== Mitochondrial glycine transporter (SLC25A38) in Homo sapiens ==

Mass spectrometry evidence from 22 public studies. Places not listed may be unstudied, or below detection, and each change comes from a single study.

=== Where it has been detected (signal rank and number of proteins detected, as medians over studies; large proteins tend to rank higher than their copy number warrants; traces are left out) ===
MCF7 cells  rank 4200 of 8900 (1 study)
CD4+ T cells  rank 3900 of 7700 (1 study)
Huh7 cells  rank 5700 of 8600 (2 studies, 5100 to 6300)
iPSC-derived dopaminergic neurons  rank 5800 of 8800 (1 study)

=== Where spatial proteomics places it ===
mitochondrion  NCI-H1568 cells, NCI-H1975 cells

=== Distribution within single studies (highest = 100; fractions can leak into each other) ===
HCC1419 cells 100, MCF7 cells 79, T47D cells 53, HCC1143 cells 51, down to HCC38 cells 32
fractions of MDA-MB-231 cells: motile vesicles 100, blebbisomes 67, large extracellular vesicles 49

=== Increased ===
riboflavin-deficient vs 1 µM riboflavin medium, 144 h, in human A375 melanoma cells: 2.6x (n=5)
alpha variant SARS-CoV-2 (7 days) vs not infected, in human Calu-3 lung adenocarcinoma cells: 1.5x (n=3)
auxin-induced UPF1 depletion (6 h) vs DMSO, in human HCT116 cells with auxin-inducible degron-tagged UPF1: 1.6x (n=4)
auxin-induced UPF1 depletion (12 h) vs DMSO, in human HCT116 cells with auxin-inducible degron-tagged UPF1: 2.7x (n=3)
auxin-induced UPF1 depletion (15 h) vs DMSO, in human HCT116 cells with auxin-inducible degron-tagged UPF1: 2.2x (n=5)
auxin-induced UPF1 depletion (18 h) vs DMSO, in human HCT116 cells with auxin-inducible degron-tagged UPF1: 2.1x (n=5)
auxin-induced UPF1 depletion (24 h) vs DMSO, in human HCT116 cells with auxin-inducible degron-tagged UPF1: 2.9x (n=4)
YME1L siRNA vs control siRNA, in wild type, in mitochondria isolated from human HEK293 cells: 2.3x (n=3)
hypoxia (1% O2, 1 week) vs normoxia (21% O2), in human HEK293 wild-type cells: 2.6x (n=3)
replicative senescent vs proliferative, both ATP-supplemented, in NP-40-insoluble fraction of human IMR90 lung fibroblasts: 2.4x (n=4)
Inflachromene (5 days) vs untreated, in proliferative early-passage human IMR90 lung fibroblasts: 1.7x (n=3)
hydrogen peroxide (2 h, lysed 24 h later) vs untreated, in proliferative early-passage human IMR90 lung fibroblasts: 1.8x (n=3)
day 7 of differentiation vs day 0 iPSCs, in human Ff-I01 iPSCs differentiated into hepatocyte-like cells in 2D culture: 1.5x (n=3)
day 17 of differentiation vs day 0 iPSCs, in human Ff-I01 iPSCs differentiated into hepatocyte-like cells in 2D culture: 2.9x (n=2)
day 21 of differentiation vs day 0 iPSCs, in human Ff-I01 iPSCs differentiated into hepatocyte-like cells in 2D culture: 2.4x (n=3)
LNCaP prostate cancer cells vs benign RWPE-1 cells, both in MEM, in human LNCaP prostate cancer cells vs human RWPE-1 benign prostate epithelial cells: quantified only in LNCaP (n=3)
PC3 prostate cancer cells vs benign RWPE-1 cells, both in MEM, in human PC3 prostate cancer cells vs human RWPE-1 benign prostate epithelial cells: quantified only in PC3 (n=3)

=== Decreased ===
replicative senescence vs proliferative cells, in human IMR90 lung fibroblasts: 1.6x (n=4)
day 2 vs day 0 of neuronal differentiation, in H9 human embryonic stem cells differentiating into induced neurons by NGN2 induction: 1.3x (n=2)
day 4 vs day 0 of neuronal differentiation, in H9 human embryonic stem cells differentiating into induced neurons by NGN2 induction: 1.7x (n=2)
day 6 vs day 0 of neuronal differentiation, in H9 human embryonic stem cells differentiating into induced neurons by NGN2 induction: 1.5x (n=2)
day 8 vs day 0 of neuronal differentiation, in H9 human embryonic stem cells differentiating into induced neurons by NGN2 induction: 1.7x (n=2); this study has 2 more such comparisons
compound T (48 h) vs DMSO, in human LNCaP cells: 1.6x (n=3)
10 µM TCBPA vs DMSO (4 days), in in vitro differentiated human SGBS adipocytes: 2.4x (n=4)
10 µM TCBPA vs DMSO (8 days), in in vitro differentiated human SGBS adipocytes: 1.6x (n=4)
differentiation for 10 days vs undifferentiated, wild type, in human SH-SY5Y neuroblastoma cells: 2.5x (n=3)
2% DMSO vs N2B27 medium without DMSO, in human naive pluripotent stem cells differentiated in 2D culture toward trophectoderm: 2x

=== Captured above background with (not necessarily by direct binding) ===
wild-type envelope pull-down vs control pull-down, in anti-FLAG pull-downs from human Huh7 cells expressing FLAG-tagged dengue virus envelope protein: quantified only in Huh7 WT E (n=3)
E273T envelope pull-down vs control pull-down, in anti-FLAG pull-downs from human Huh7 cells expressing FLAG-tagged dengue virus envelope protein: quantified only in Huh7 E273T (n=3)